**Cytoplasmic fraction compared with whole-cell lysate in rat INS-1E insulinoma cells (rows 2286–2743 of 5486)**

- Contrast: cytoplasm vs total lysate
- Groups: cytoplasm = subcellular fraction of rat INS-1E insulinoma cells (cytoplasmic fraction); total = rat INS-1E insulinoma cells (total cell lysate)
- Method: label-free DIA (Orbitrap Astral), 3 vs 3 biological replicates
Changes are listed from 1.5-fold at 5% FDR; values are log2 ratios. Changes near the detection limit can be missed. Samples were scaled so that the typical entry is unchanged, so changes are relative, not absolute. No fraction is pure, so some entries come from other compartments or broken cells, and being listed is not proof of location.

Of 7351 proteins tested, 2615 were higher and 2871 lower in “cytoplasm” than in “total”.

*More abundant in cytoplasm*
gene_name,description,log2_fold_change,replicates_agreeing
Cryl1,Lambda-crystallin homolog,+1.1,3/3
Anxa10,Annexin A10,+1.1,3/3
Septin11,Septin-11,+1.1,3/3
Thtpa,Thiamine-triphosphatase,+1.1,3/3
Atg7,Ubiquitin-like modifier-activating enzyme ATG7,+1.1,3/3
Anxa7,Annexin,+1.1,3/3
Mapk11,mitogen-activated protein kinase,+1.1,3/3
Cpne3,Copine 3,+1.1,3/3
Mettl26,Methyltransferase-like 26,+1.1,3/3
Lancl1,Glutathione S-transferase LANCL1,+1.1,3/3
Gtpbp1,GTP-binding protein 1,+1.1,3/3
Zbtb8os,Protein archease,+1.1,3/3
Eif3j,Eukaryotic translation initiation factor 3 subunit J,+1.1,3/3
Wdr6,tRNA (34-2'-O)-methyltransferase regulator WDR6,+1.1,3/3
Fam135b,"Family with sequence similarity 135, member B",+1.1,3/3
Paat,ATPase PAAT,+1.1,3/3
Nme2,Nucleoside diphosphate kinase B,+1.1,3/3
Crbn,Protein cereblon,+1.1,3/3
Hspa4,Heat shock 70 kDa protein 4,+1.1,3/3
Tsr3,18S rRNA aminocarboxypropyltransferase,+1.1,3/3
Mtmr7,Myotubularin related protein 7,+1.1,3/3
Snupn,Snurportin-1,+1.1,3/3
Ciao2b,Cytosolic iron-sulfur assembly component 2B,+1.1,3/3
Ubxn1,UBX domain-containing protein 1,+1.1,3/3
Hpca,Neuron-specific calcium-binding protein hippocalcin,+1.1,3/3
Mpi,Mannose-6-phosphate isomerase,+1.1,3/3
Mat2b,Methionine adenosyltransferase 2 subunit beta,+1.1,3/3
Cttnbp2nl,CTTNBP2 N-terminal like,+1.1,3/3
Mtmr9,Myotubularin-related protein 9,+1.1,3/3
Dync1i2,Cytoplasmic dynein 1 intermediate chain 2,+1.1,3/3
Dctn5,Dynactin subunit 5,+1.1,3/3
Rela,Transcription factor p65,+1.1,3/3
Btf3l4,Transcription factor BTF3,+1.1,3/3
Ccnd2,G1/S-specific cyclin-D2,+1.1,3/3
Anxa5,Annexin A5,+1.1,3/3
Ppp1r14a,Protein phosphatase 1 regulatory subunit 14A,+1.1,3/3
Tpk1,Thiamine pyrophosphokinase,+1.1,3/3
Map2k5,Dual specificity mitogen-activated protein kinase kinase 5,+1.1,3/3
Dvl2,Dishevelled segment polarity protein 2,+1.1,3/3
Arhgef2,Rho guanine nucleotide exchange factor 2,+1.1,3/3
Psph,Phosphoserine phosphatase,+1.1,3/3
Elp4,Elongator complex protein 4,+1.1,3/3
Exoc4,Exocyst complex component Sec8,+1.1,3/3
Mapk10,Stress-activated protein kinase JNK,+1.1,3/3
Gid4,GID complex subunit 4,+1.1,3/3
Twf2,Twinfilin actin-binding protein 2,+1.1,3/3
Sik3,Serine/threonine-protein kinase SIK3,+1.1,3/3
Pus7,Pseudouridylate synthase 7 homolog,+1.1,3/3
Camkmt,Calmodulin-lysine N-methyltransferase,+1.1,3/3
Inpp5j,"Phosphatidylinositol 4,5-bisphosphate 5-phosphatase A",+1.1,3/3
Thnsl2,Threonine synthase-like 2,+1.1,3/3
Dennd1b,DENN domain containing 1B,+1.1,3/3
Bbs10,Bardet-Biedl syndrome 10,+1.1,3/3
Thada,tRNA (32-2'-O)-methyltransferase regulator THADA,+1.1,3/3
Gamt,Guanidinoacetate N-methyltransferase,+1.1,3/3
Dpp3,Dipeptidyl peptidase 3,+1.1,3/3
Nudcd3,NudC domain containing 3,+1.1,3/3
Csrp1,Cysteine and glycine-rich protein 1,+1.1,3/3
Chmp4b,Charged multivesicular body protein 4B,+1.1,3/3
Socs2,Suppressor of cytokine signaling 2,+1.1,3/3
Cdc34,"Cell division cycle 34, ubiqiutin conjugating enzyme",+1.1,3/3
Memo1,Protein MEMO1,+1.1,3/3
Fnbp1l,Formin-binding protein 1-like,+1.1,3/3
Phactr1,Phosphatase and actin regulator,+1.1,3/3
Pik3r3,Phosphoinositide-3-kinase regulatory subunit 3,+1.1,3/3
Apba1,Amyloid-beta A4 precursor protein-binding family A member 1,+1.1,3/3
Tax1bp3,Tax1-binding protein 3,+1.1,3/3
Pde4b,"3',5'-cyclic-AMP phosphodiesterase 4B",+1.1,3/3
Pbk,PDZ binding kinase,+1.1,3/3
Asb6,Ankyrin repeat and SOCS box-containing 6,+1.1,3/3
Lgals2,Galectin-2,+1.1,3/3
Vps53,Vacuolar protein sorting-associated protein 53 homolog,+1.1,3/3
Elp6,Elongator complex protein 6,+1.1,3/3
Map1b,Microtubule-associated protein 1B,+1.1,3/3
Dctn3,Dynactin 3-like 1,+1.1,3/3
Psmg1,Proteasome assembly chaperone 1,+1.1,3/3
Dvl1,Segment polarity protein dishevelled homolog DVL-1,+1.1,3/3
Dut,Deoxyuridine 5'-triphosphate nucleotidohydrolase,+1.1,3/3
Ppm1b,Protein phosphatase 1B,+1.1,3/3
Map3k7,Mitogen-activated protein kinase kinase kinase 7,+1.1,3/3
Usp24,ubiquitinyl hydrolase 1,+1.1,3/3
Ctu2,Cytoplasmic tRNA 2-thiolation protein 2,+1.1,3/3
Arrb1,Beta-arrestin-1,+1.1,3/3
Bpgm,Phosphoglycerate mutase,+1.1,3/3
Hectd1,E3 ubiquitin-protein ligase,+1.1,3/3
Lhpp,Phospholysine phosphohistidine inorganic pyrophosphate phosphatase,+1.1,3/3
Fhod1,Formin homology 2 domain containing 1,+1.1,3/3
Fam135a,"Family with sequence similarity 135, member A",+1.1,3/3
Septin7,Septin-7,+1.1,3/3
Crybb3,Beta-crystallin B3,+1.1,3/3
Anks4b,Ankyrin repeat and sterile alpha motif domain containing 4B,+1.1,3/3
Trmt13,tRNA:m(4)X modification enzyme TRM13,+1.1,3/3
Mcrip1,Mapk-regulated corepressor-interacting protein 1,+1.1,3/3
Rasal1,RAS protein activator like 1,+1.1,3/3
Rad23a,UV excision repair protein RAD23,+1.1,3/3
Agap3,"Arf-GAP with GTPase, ANK repeat and PH domain-containing protein 3",+1.1,3/3
Atp6v1c1,V-type proton ATPase subunit C 1,+1.1,3/3
Anxa2,Annexin A2,+1.1,3/3
Lancl2,LanC-like protein 2,+1.1,3/3
Ndc80,Kinetochore protein NDC80,+1.1,3/3
Ppm1e,Protein phosphatase 1E,+1.1,3/3
Wnk2,non-specific serine/threonine protein kinase,+1.1,3/3
Ube2m,Charged multivesicular body protein 2A,+1.1,3/3
Ndrg4,Protein NDRG4,+1.1,3/3
Sord,Sorbitol dehydrogenase,+1.1,3/3
Gli2,GLI family zinc finger 2,+1.1,3/3
Hbs1l,HBS1-like protein,+1.1,3/3
Tdrd7,Tudor domain-containing protein 7,+1.1,3/3
Tbcc,Tubulin folding cofactor C,+1.1,3/3
Armc6,Armadillo repeat containing 6,+1.1,3/3
Elp5,Elongator complex protein 5,+1.1,3/3
Myo18a,Myosin XVIIIa,+1.1,3/3
Pm20d2,Xaa-Arg dipeptidase,+1.1,3/3
Accs,1-aminocyclopropane-1-carboxylate synthase-like,+1.1,3/3
Rps6kb1,Ribosomal protein S6 kinase beta-1,+1.1,3/3
Pdcd6ip,Programmed cell death 6-interacting protein,+1.1,3/3
Cdc26,Anaphase-promoting complex subunit CDC26,+1.1,3/3
Adrm1,Proteasomal ubiquitin receptor ADRM1,+1.1,3/3
Ncald,Neurocalcin-delta,+1.1,3/3
Tbcel,Tubulin-specific chaperone cofactor E-like protein,+1.1,3/3
Dpp9,dipeptidyl-peptidase IV,+1.1,3/3
Cyth1,Cytohesin-1,+1.1,3/3
Casp7,Caspase 7,+1.1,3/3
Ndrg1,Protein NDRG1,+1.1,3/3
Fem1a,Protein fem-1 homolog A,+1.1,3/3
Pask,non-specific serine/threonine protein kinase,+1.1,3/3
Rsu1,Ras suppressor protein 1,+1.1,3/3
Aktip,AKT-interacting protein,+1.1,3/3
Rfesd,Rieske domain-containing protein,+1.1,3/3
Stk3,non-specific serine/threonine protein kinase,+1.1,3/3
Ttc39c,Tetratricopeptide repeat domain 39C,+1.1,3/3
Akirin2,Akirin-2,+1.1,3/3
Ccdc186,Ccdc186,+1.1,3/3
Mtmr6,"Phosphatidylinositol-3,5-bisphosphate 3-phosphatase MTMR6",+1.1,3/3
Sh2b1,SH2B adaptor protein 1,+1.1,3/3
Mettl6,tRNA N(3)-cytidine methyltransferase METTL6,+1.1,3/3
Nadsyn1,Glutamine-dependent NAD(+) synthetase,+1.1,3/3
Cand1,Cullin-associated NEDD8-dissociated protein 1,+1.1,3/3
Engase,mannosyl-glycoprotein endo-beta-N-acetylglucosaminidase,+1.1,3/3
Hectd3,E3 ubiquitin-protein ligase HECTD3,+1.1,3/3
Dhrs11,Dehydrogenase/reductase SDR family member 11,+1.1,3/3
Plekha1,Pleckstrin homology domain containing A1,+1.1,3/3
Gpi,Glucose-6-phosphate isomerase,+1.1,3/3
Diaph2,Diaphanous-related formin 2,+1.1,3/3
Tcp11l2,T-complex protein 11-like protein 2,+1.1,3/3
Kif15,Kinesin-like protein KIF15,+1.1,3/3
Raph1,Ras association (RalGDS/AF-6) and pleckstrin homology domains 1,+1.1,3/3
Ogfr,Opioid growth factor receptor,+1.1,3/3
Ctif,Cap binding complex dependent translation initiation factor,+1.1,3/3
Rapgef6,Rap guanine nucleotide exchange factor 6,+1.1,3/3
Strn3,Striatin-3,+1.1,3/3
Mvd,Diphosphomevalonate decarboxylase,+1.1,3/3
Ddx19b,RNA helicase,+1.1,3/3
Grb2,Growth factor receptor-bound protein 2,+1.1,3/3
Arl2,ADP-ribosylation factor-like protein 2,+1.1,3/3
Fabp5,Fatty acid-binding protein 5,+1.1,3/3
Gbe1,"1,4-alpha-glucan branching enzyme",+1.1,3/3
Gstcd,Glutathione S-transferase C-terminal domain-containing protein,+1.1,3/3
Sclt1,Sodium channel and clathrin linker 1,+1.1,3/3
Chkb,Choline/ethanolamine kinase,+1.1,3/3
Unc119b,Malectin,+1.1,3/3
Alk,Tyrosine-protein kinase receptor,+1.1,3/3
Ankrd44,Ankyrin repeat domain 44,+1.1,3/3
Sult4a1,Sulfotransferase 4A1,+1.1,3/3
Wdsub1,"WD repeat, SAM and U-box domain-containing protein 1",+1.1,3/3
Inpp4b,"phosphatidylinositol-3,4-bisphosphate 4-phosphatase",+1.1,3/3
Nat1,Arylamine N-acetyltransferase 1,+1.1,3/3
Elob,Elongin-B,+1.1,3/3
Hypk,Huntingtin interacting protein K,+1.1,3/3
Vps52,Vacuolar protein sorting-associated protein 52 homolog,+1.1,3/3
Herc1,HECT and RLD domain containing E3 ubiquitin protein ligase family member 1,+1.1,3/3
Pdcd10,Programmed cell death protein 10,+1.1,3/3
Etnk2,Ethanolamine kinase 2,+1.1,2/2
Dnaaf2,Protein kintoun,+1.1,3/3
Eif2b3,Translation initiation factor eIF2B subunit gamma,+1.1,3/3
Atic,Bifunctional purine biosynthesis protein ATIC,+1.1,3/3
Tnk1,Non-receptor tyrosine-protein kinase TNK1,+1.1,3/3
Vat1l,Vesicle amine transport 1-like,+1.1,3/3
Sdsl,Serine dehydratase-like,+1.1,3/3
Ipo4,Importin 4,+1.1,3/3
Fsip1,Fibrous sheath-interacting protein 1,+1.1,3/3
Spa17,Sperm surface protein Sp17,+1.1,3/3
Prune1,Exopolyphosphatase PRUNE1,+1.1,3/3
Acy1,N-acyl-aliphatic-L-amino acid amidohydrolase,+1.1,3/3
Tulp4,Tubby-related protein 4,+1.1,3/3
Actmap,Actin maturation protease,+1.1,3/3
Tab1,TGF-beta activated kinase 1/MAP3K7 binding protein 1,+1.1,3/3
Aspscr1,"ASPSCR1 tether for SLC2A4, UBX domain containing",+1.1,3/3
Nedd4,E3 ubiquitin-protein ligase,+1.1,3/3
Fbxo42,F-box protein 42,+1.1,3/3
Nhlrc2,NHL repeat-containing protein 2,+1.1,3/3
Fem1c,Protein fem-1 homolog C,+1.1,3/3
Dync1li2,Cytoplasmic dynein 1 light intermediate chain 2,+1.1,3/3
Tbc1d16,"TBC1 domain family, member 16",+1.1,3/3
Tpp2,Tripeptidyl-peptidase 2,+1.1,3/3
Knstrn,Small kinetochore-associated protein,+1.1,3/3
Aida,"Axin interactor, dorsalization associated",+1.1,3/3
Dnm1l,Dynamin-1-like protein,+1.1,3/3
Zmynd19,Zinc finger MYND domain-containing protein 19,+1.1,3/3
Apaf1,Apoptotic protease-activating factor 1,+1.1,3/3
Elp3,Elongator complex protein 3,+1.1,3/3
Hat1,Histone acetyltransferase type B catalytic subunit,+1.1,3/3
Wdr73,WD repeat domain 73,+1.1,3/3
Snx1,Sorting nexin-1,+1.1,3/3
Mapk9,Mitogen-activated protein kinase 9,+1.1,3/3
Alkbh3,Alpha-ketoglutarate-dependent dioxygenase alkB homolog 3,+1.1,3/3
Gsn,Gelsolin,+1.1,3/3
Rabggta,Geranylgeranyl transferase type-2 subunit alpha,+1.1,3/3
Psme4,Proteasome activator complex subunit 4,+1.1,3/3
Gpx4,Phospholipid hydroperoxide glutathione peroxidase,+1.1,3/3
Mtor,Serine/threonine-protein kinase mTOR,+1.1,3/3
Impdh1,Inosine-5'-monophosphate dehydrogenase 1,+1.1,3/3
Mmd,Monocyte to macrophage differentiation-associated,+1.1,3/3
Ddx25,RNA helicase,+1.1,3/3
Glmn,"Glomulin, FKBP associated protein",+1.1,3/3
Rbsn,"Rabenosyn, RAB effector",+1.1,3/3
Cct6a,Chaperonin containing TCP1 subunit 6A,+1.1,3/3
Apip,Methylthioribulose-1-phosphate dehydratase,+1.1,3/3
Gale,UDP-glucose 4-epimerase,+1.1,3/3
Map1a,Microtubule-associated protein 1A,+1.1,3/3
Ftsj1,Putative tRNA (cytidine(32)/guanosine(34)-2'-O)-methyltransferase,+1.1,3/3
Tab3,TGF-beta activated kinase 1 (MAP3K7) binding protein 3,+1.1,3/3
Msn,Moesin,+1.1,3/3
Ube2w,Ubiquitin-conjugating enzyme E2 W,+1.1,3/3
Cops6,COP9 signalosome complex subunit 6,+1.1,3/3
Thop1,Thimet oligopeptidase,+1.1,3/3
Mapk3,Mitogen-activated protein kinase 3,+1.1,3/3
Otub1,Ubiquitin thioesterase OTUB1,+1.1,3/3
Sh3pxd2b,SH3 and PX domains 2B,+1.1,3/3

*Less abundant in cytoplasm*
gene_name,name,log2_fold_change,replicates_agreeing
Rexo4,RNA exonuclease 4,-2.8,3/3
Stx8,Syntaxin-8,-2.8,3/3
Ubn2,Ubinuclein-2,-2.8,2/2
Ctsl,Procathepsin L,-2.8,3/3
Emc8,ER membrane protein complex subunit 8,-2.8,3/3
Celf2,CUGBP Elav-like family member 2,-2.8,3/3
Bcl2l13,Bcl2-like 13,-2.8,3/3
Cpsf1,Cleavage and polyadenylation specific factor 1,-2.8,3/3
Mta3,"Metastasis associated 1 family, member 3",-2.8,3/3
Rab9b,small monomeric GTPase,-2.8,3/3
Pabpn1,Polyadenylate-binding protein 2,-2.8,3/3
Wdr27,PHD finger protein 10,-2.8,2/2
Cables1,Cdk5 and Abl enzyme substrate 1,-2.8,3/3
Brd3,Bromodomain containing 3,-2.8,3/3
Ntrk1,High affinity nerve growth factor receptor,-2.8,2/2
Hsd3b7,"Hydroxy-delta-5-steroid dehydrogenase, 3 beta- and steroid delta-isomerase 7",-2.8,2/2
Igf2r,Insulin-like growth factor 2 receptor,-2.8,3/3
C10h5orf15,Similar to human chromosome 5 open reading frame 15,-2.8,3/3
Med24,Mediator of RNA polymerase II transcription subunit 24,-2.8,3/3
Ccdc137,Coiled-coil domain containing 137,-2.8,3/3
Lrp11,Low-density lipoprotein receptor-related protein 11,-2.8,3/3
Pou3f2,"POU domain, class 3, transcription factor 2",-2.8,3/3
Jag2,Delta-like protein,-2.8,3/3
Sin3b,SIN3 transcription regulator family member B,-2.8,3/3
Slc7a4,"Solute carrier family 7, member 4",-2.8,2/2
Nsd2,Nuclear receptor binding SET domain protein 2,-2.8,2/2
Rp2,Protein XRP2,-2.8,3/3
Snrpa1,Small nuclear ribonucleoprotein polypeptide A',-2.8,3/3
Stc1,Stanniocalcin-1,-2.8,3/3
Snap25,Synaptosomal-associated protein 25,-2.8,3/3
Mau2,MAU2 chromatid cohesion factor homolog,-2.8,3/3
Nup107,Nuclear pore complex protein,-2.8,3/3
Slc1a4,Amino acid transporter,-2.8,2/2
Arfgap1,ADP-ribosylation factor GTPase-activating protein 1,-2.8,3/3
Mospd2,Motile sperm domain-containing protein 2,-2.8,3/3
Mfge8,Lactadherin,-2.8,3/3
Aatf,Protein AATF,-2.8,3/3
Timp2,Metalloproteinase inhibitor 2,-2.8,3/3
Nptxr,Neuronal pentraxin receptor,-2.8,3/3
Igsf8,Immunoglobulin superfamily member 8,-2.8,3/3
Syp,Synaptophysin,-2.7,3/3
Csnk1g1,non-specific serine/threonine protein kinase,-2.7,3/3
Tmf1,TATA element modulatory factor 1,-2.7,3/3
Emg1,18S rRNA (pseudouridine(1248)-N1)-methyltransferase,-2.7,3/3
Nol4l,Nucleolar protein 4-like,-2.7,3/3
Cirbp,Cold-inducible RNA-binding protein,-2.7,3/3
Golph3,Golgi phosphoprotein 3,-2.7,3/3
Med1,Mediator of RNA polymerase II transcription subunit 1,-2.7,3/3
Fbl,rRNA 2'-O-methyltransferase fibrillarin,-2.7,3/3
Ptprj,protein-tyrosine-phosphatase,-2.7,2/2
Cdc40,Pre-mRNA-processing factor 17,-2.7,3/3
Chd6,Chromodomain helicase DNA binding protein 6,-2.7,3/3
Enpp3,Ectonucleotide pyrophosphatase/phosphodiesterase family member 3,-2.7,3/3
Hpse,Heparanase,-2.7,2/2
Enpp2,Autotaxin,-2.7,3/3
Syt13,Synaptotagmin 13,-2.7,3/3
Cmtm8,CKLF-like MARVEL transmembrane domain containing 8,-2.7,2/2
Mre11,Double-strand break repair protein,-2.7,3/3
Tenm3,Teneurin-3,-2.7,3/3
Rtn1,Reticulon,-2.7,2/2
Vgf,Neurosecretory protein VGF,-2.7,3/3
Uqcrh,"Cytochrome b-c1 complex subunit 6, mitochondrial",-2.7,3/3
Ints11,Integrator complex subunit 11,-2.7,3/3
Cdk12,Cyclin-dependent kinase 12,-2.7,3/3
Ppp1r9b,Neurabin-2,-2.7,3/3
Svop,Synaptic vesicle 2-related protein,-2.7,3/3
Maco1,Macoilin,-2.7,2/2
Ebf3,Transcription factor COE3,-2.7,2/2
Tcerg1,Transcription elongation regulator 1,-2.7,3/3
Nsun5,28S rRNA (cytosine-C(5))-methyltransferase,-2.7,3/3
Clasp1,Cytoplasmic linker associated protein 1,-2.7,3/3
Foxred1,FAD-dependent oxidoreductase domain-containing protein 1,-2.7,2/2
Ddx42,ATP-dependent RNA helicase DDX42,-2.7,3/3
Gprin1,G protein-regulated inducer of neurite outgrowth 1,-2.7,3/3
Abraxas1,BRCA1-A complex subunit Abraxas 1,-2.7,3/3
C9h2orf49,Ashwin,-2.7,3/3
Ddx49,Probable ATP-dependent RNA helicase DDX49,-2.7,3/3
Taf5,Transcription initiation factor TFIID subunit 5,-2.7,3/3
Yipf2,Protein YIPF2,-2.7,3/3
Prr12,Proline rich 12,-2.7,2/2
Pi4k2a,Phosphatidylinositol 4-kinase type 2-alpha,-2.7,3/3
Kiaa0319l,KIAA0319 like,-2.7,3/3
Sv2a,Synaptic vesicle glycoprotein 2A,-2.7,3/3
Rras2,RAS related 2,-2.7,2/2
Jade1,Protein Jade-1,-2.7,3/3
Cxadr,Coxsackievirus and adenovirus receptor homolog,-2.7,3/3
Src,Proto-oncogene tyrosine-protein kinase Src,-2.7,3/3
Rrp1,Ribosomal RNA processing 1,-2.7,3/3
Cd1d,Antigen-presenting glycoprotein CD1d,-2.7,2/2
Cstf1,Cleavage stimulation factor subunit 1,-2.7,3/3
Gm2a,Ganglioside GM2 activator,-2.7,2/2
Raly,RALY heterogeneous nuclear ribonucleoprotein,-2.7,3/3
Syt4,Synaptotagmin-4,-2.7,2/2
Ints2,BRCA1 interacting helicase 1,-2.6,3/3
Ints10,Integrator complex subunit 10,-2.6,3/3
Bend7,BEN domain containing 7,-2.6,3/3
Ctnnd1,Catenin delta 1,-2.6,3/3
Sema4b,Semaphorin 4B,-2.6,3/3
Tcn2,Transcobalamin-2,-2.6,3/3
Dpf1,Double PHD fingers 1,-2.6,2/2
Ints15,Integrator complex subunit 15,-2.6,2/2
Knop1,Lysine-rich nucleolar protein 1,-2.6,2/2
Mblac2,Acyl-coenzyme A thioesterase MBLAC2,-2.6,3/3
Slc8a2,Sodium/calcium exchanger 2,-2.6,2/2
Zfp346,Zinc finger protein 346,-2.6,3/3
Hnrnpr,Heterogeneous nuclear ribonucleoprotein Q,-2.6,3/3
Zcchc9,Zinc finger CCHC-type containing 9,-2.6,2/2
Vamp7,Vesicle-associated membrane protein 7,-2.6,3/3
Phc3,Polyhomeotic homolog 3,-2.6,3/3
Uimc1,BRCA1-A complex subunit RAP80,-2.6,3/3
Sdad1,Protein SDA1 homolog,-2.6,3/3
B9d2,B9 domain-containing protein 2,-2.6,3/3
Gpr158,G protein-coupled receptor 158,-2.6,3/3
Cadm1,Cell adhesion molecule 1,-2.6,2/2
Smc1a,Structural maintenance of chromosomes protein,-2.6,3/3
Gas6,Growth arrest-specific protein 6,-2.6,3/3
Sumf2,Inactive C-alpha-formylglycine-generating enzyme 2,-2.6,3/3
Celf1,"CUGBP, Elav-like family member 1",-2.6,3/3
Cxxc1,CXXC-type zinc finger protein 1,-2.6,3/3
Lamtor3,Ragulator complex protein LAMTOR3,-2.6,3/3
Ebna1bp2,EBNA1 binding protein 2,-2.6,3/3
Ddx56,Probable ATP-dependent RNA helicase DDX56,-2.6,3/3
Gtf3c2,General transcription factor 3C polypeptide 2,-2.6,3/3
Lrfn4,Leucine-rich repeat and fibronectin type-III domain-containing protein 4,-2.6,2/2
Phc1,Polyhomeotic homolog 1,-2.6,2/2
Gtf3c3,General transcription factor IIIC subunit 3,-2.6,3/3
Vamp2,Vesicle-associated membrane protein 2,-2.6,3/3
Noc4l,Nucleolar complex protein 4 homolog,-2.6,3/3
Ephb2,receptor protein-tyrosine kinase,-2.6,3/3
Rps29,Small ribosomal subunit protein uS14,-2.6,3/3
Senp3,SUMO specific peptidase 3,-2.6,3/3
Uhrf2,E3 ubiquitin-protein ligase UHRF,-2.6,3/3
Hnrnpc,Heterogeneous nuclear ribonucleoprotein C,-2.6,3/3
Sfswap,"Splicing factor, suppressor of white-apricot homolog",-2.6,3/3
Supt20h,"SPT20 homolog, SAGA complex component",-2.6,3/3
Gtf3c5,General transcription factor 3C polypeptide 5,-2.6,3/3
Ilf3,Interleukin enhancer-binding factor 3,-2.6,3/3
Scg2,Secretogranin-2,-2.6,3/3
Pcsk6,Proprotein convertase subtilisin/kexin type 6,-2.6,2/2
Wdr82,WD repeat domain 82,-2.6,3/3
Nrxn1,Neurexin-1,-2.6,3/3
Vegfa,Vascular permeability factor,-2.6,3/3
Aqr,RNA helicase aquarius,-2.6,3/3
Nop56,Nucleolar protein 56,-2.6,3/3
Nfic,Nuclear factor 1,-2.6,3/3
Chd7,Chromodomain-helicase-DNA-binding protein 7,-2.5,3/3
Rbm28,RNA binding motif protein 28,-2.5,3/3
Hepacam2,HEPACAM family member 2,-2.5,2/2
Ercc3,General transcription and DNA repair factor IIH helicase/translocase subunit XPB,-2.5,3/3
Slc39a10,Solute carrier family 39 member 10,-2.5,2/2
Bptf,Bromodomain PHD finger transcription factor,-2.5,3/3
Ints9,Integrator complex subunit 9,-2.5,3/3
Gnao1,Guanine nucleotide-binding protein G(o) subunit alpha,-2.5,3/3
Gramd1a,Protein Aster-A,-2.5,2/2
Noct,Nocturnin,-2.5,3/3
Elavl1,ELAV-like protein 1,-2.5,3/3
Npm3,Nucleoplasmin-3,-2.5,3/3
Nup98,Nuclear pore complex protein Nup98-Nup96,-2.5,3/3
Hnrnpf,Heterogeneous nuclear ribonucleoprotein F,-2.5,3/3
Enpp1,Ectonucleotide pyrophosphatase/phosphodiesterase family member 1,-2.5,2/2
Fam174b,"Family with sequence similarity 174, member B",-2.5,3/3
Sap130,Sin3A associated protein 130,-2.5,3/3
Tmem87a,Transmembrane protein 87A,-2.5,3/3
Myadm,Myeloid-associated differentiation marker,-2.5,3/3
Scaf8,SR-related CTD-associated factor 8,-2.5,3/3
Ptk7,Inactive tyrosine-protein kinase 7,-2.5,3/3
Col6a2,Collagen alpha-2(VI) chain,-2.5,3/3
Cemip2,hyaluronoglucosaminidase,-2.5,3/3
Ncapg2,"Non-SMC condensin II complex, subunit G2",-2.5,3/3
Ctnnbl1,Beta-catenin-like protein 1,-2.5,3/3
Utp14a,UTP14A small subunit processome component,-2.5,2/2
Med12,Mediator complex subunit 12,-2.5,3/3
Yipf6,Protein YIPF6,-2.5,3/3
Cbll1,E3 ubiquitin-protein ligase Hakai,-2.5,3/3
Scamp1,Secretory carrier-associated membrane protein 1,-2.5,3/3
Zbtb7a,Zinc finger and BTB domain-containing protein 7A,-2.5,3/3
Zfp655,Zinc finger protein 655,-2.5,2/2
Phf6,PHD finger protein 6,-2.5,3/3
Srp9,Signal recognition particle 9 kDa protein,-2.5,3/3
Gpr108,Protein GPR108,-2.5,3/3
Sorl1,Sortilin-related receptor,-2.5,3/3
Igfbp3,Insulin-like growth factor-binding protein 3,-2.5,3/3
Cst3,Cystatin-C,-2.5,3/3
Nme3,Nucleoside diphosphate kinase,-2.5,3/3
Rab2a,small monomeric GTPase,-2.5,3/3
Akap8,A-kinase anchor protein 8,-2.5,3/3
Rbbp6,"RB binding protein 6, ubiquitin ligase",-2.5,2/2
Zc3h14,Zinc finger CCCH domain-containing protein 14,-2.5,3/3
Orc5,Origin recognition complex subunit 5,-2.5,3/3
Grn,Granulin precursor,-2.5,3/3
Phyh,"Phytanoyl-CoA dioxygenase, peroxisomal",-2.5,3/3
Agps,Alkylglycerone-phosphate synthase,-2.5,2/2
Ciz1,CDKN1A interacting zinc finger protein 1,-2.5,2/2
Cdkn2aip,CDKN2A-interacting protein,-2.5,3/3
Clcn5,H(+)/Cl(-) exchange transporter 5,-2.5,3/3
Nop14,NOP14 nucleolar protein,-2.5,3/3
Hnrnpul2,Heterogeneous nuclear ribonucleoprotein U-like 2,-2.5,3/3
Suz12,SUZ12 polycomb repressive complex 2 subunit,-2.5,3/3
Qpct,Glutaminyl-peptide cyclotransferase,-2.5,3/3
Ilf2,Interleukin enhancer-binding factor 2,-2.5,3/3
Isy1,Pre-mRNA-splicing factor ISY1 homolog,-2.5,3/3
Fyn,Tyrosine-protein kinase Fyn,-2.5,3/3
Gpr107,Protein GPR107,-2.5,3/3
Arfrp1,ADP-ribosylation factor-related protein 1,-2.5,3/3
Nup160,Nucleoporin 160,-2.5,3/3
Rnaset2,Ribonuclease T2,-2.5,3/3
Usf1,Upstream stimulatory factor 1,-2.5,2/2
Heg1,Heart development protein with EGF-like domains 1,-2.5,2/2
Tbl3,Transducin beta-like protein 3,-2.5,3/3
Ranbp2,E3 SUMO-protein ligase RanBP2,-2.5,3/3
Utp25,U3 small nucleolar RNA-associated protein 25 homolog,-2.5,3/3
Cpe,Carboxypeptidase E,-2.5,3/3
Hnrnpu,Heterogeneous nuclear ribonucleoprotein U,-2.5,3/3
Ly6h,DNA topoisomerase I mitochondrial,-2.5,3/3
C1h11orf98,Similar to human chromosome 11 open reading frame 98,-2.5,3/3
Tmem9b,"TMEM9 domain family, member B",-2.5,3/3
Mdc1,Mediator of DNA damage checkpoint protein 1,-2.4,3/3
Nol10,Nucleolar protein 10,-2.4,3/3
Kdm2a,[histone H3]-dimethyl-L-lysine(36) demethylase,-2.4,3/3
Iws1,"Interacts with SUPT6H, CTD assembly factor 1",-2.4,3/3
Ythdc1,YTH domain-containing protein 1,-2.4,3/3
Smc1b,Structural maintenance of chromosomes protein,-2.4,3/3
Polr1h,DNA-directed RNA polymerase I subunit RPA12,-2.4,2/2
Ttc7b,Tetratricopeptide repeat domain 7B,-2.4,3/3
Scg5,Neuroendocrine protein 7B2,-2.4,3/3
Mcm3ap,Germinal-center associated nuclear protein,-2.4,3/3
Pwp2,Periodic tryptophan protein 2 homolog,-2.4,3/3
Irf2,Interferon regulatory factor 2,-2.4,3/3
Cst6,Cystatin E/M,-2.4,3/3